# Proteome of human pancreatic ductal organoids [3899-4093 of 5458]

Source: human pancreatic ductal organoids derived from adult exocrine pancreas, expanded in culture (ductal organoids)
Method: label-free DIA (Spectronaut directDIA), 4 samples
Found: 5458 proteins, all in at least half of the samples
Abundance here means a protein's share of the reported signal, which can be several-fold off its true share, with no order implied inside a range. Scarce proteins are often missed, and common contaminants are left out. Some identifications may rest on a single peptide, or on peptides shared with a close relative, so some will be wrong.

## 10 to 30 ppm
AAK1
AAMP
AASDHPPT
ABCF2
ADNP
AIDA
AKAP8L
ALG6
ANKRD17
ARHGAP21
ARHGAP27
ARL15
ATG9A
ATP6V1H
ATP7B
BAK1
BET1
BLOC1S2
BTD
CALCOCO1
CASP7
CCDC85C
CDK11B
CFDP1
CHM
CLN6
CMC2
CNNM4
COLGALT2
COMMD4
COQ7
COX11
CRADD
CRELD2
CSNK2A1
CSTF2T
CTH
DCTN5
DENND4C
DEPTOR
DHODH
DHX29
DMAC2L
DNTTIP2
DPP9
DRAP1
DYNLT3
EHBP1L1
ELAC2
ELMOD2
ENOSF1
EPB41L4B
EPHX2
EPN2
ERCC2
ERCC6L
ETV6
EXOC1
FAS
FCF1
FCHO2
FIBP
FLAD1
FPGT
FRMD8
FRYL
GALC
GATB
GCC2
GEMIN6
GIT2
GLB1L2
GLUL
GOLT1B
GPAT4
GTF3C1
HEXIM1
HIGD2A
HMGN5
HOOK3
HSDL1
HYPK
IKBKG
INTS11
ISCU
ISG20
ISOC2
JMJD6
KDM1A
LAGE3
LIMD1
LONP2
LXN
MACO1
MED12
MEPCE
METTL3
MICALL2
MKRN2
MPP7
MRPL32
MSH3
MTHFS
NAA25
NAA35
NADSYN1
NBEAL1
NDUFB7
NEMF
NFU1
NGDN
NHLRC3
NOB1
NOL6
NOMO1
NOSTRIN
NSUN4
NUBPL
NUP188
OTUD4
P2RX4
PANK4
PAPOLA
PAWR
PAXBP1
PEX19
PHACTR4
PHKG2
PLBD1
PLCD3
PLEKHA5
POLR1G
PPCDC
PRKAG1
PTPMT1
PUS7
PXN
Uncharacterized protein FLJ45252 (Q6ZSR9)
QPRT
RAB29
RELCH
RINT1
RIOX1
RNF126
RNF170
RNF5
RPTOR
SC5D
SCRN2
SDC1
SDF2
SH2D4A
SLC35A3
SLC39A1
SLMAP
SMARCD2
SMURF1
SNX18
SRBD1
SUMO1
SUPT4H1
SUPV3L1
SYMPK
SZRD1
TATDN3
TBK1
TJP3
TMEM128
TMEM184C
TMEM263
TMEM30A
TMEM38B
TMEM50A
TNPO2
TOMM6
TOR1A
TOR1B
TP53I3
TRAF2
TRAPPC1
TRMT1L
TSNAX
TSPAN14
TTC39B
TXNRD2
UBAP1
UBE2H
UBE3A
UHRF1
VRK1
WARS2
WDR37
WLS
YTHDC2
ZNF687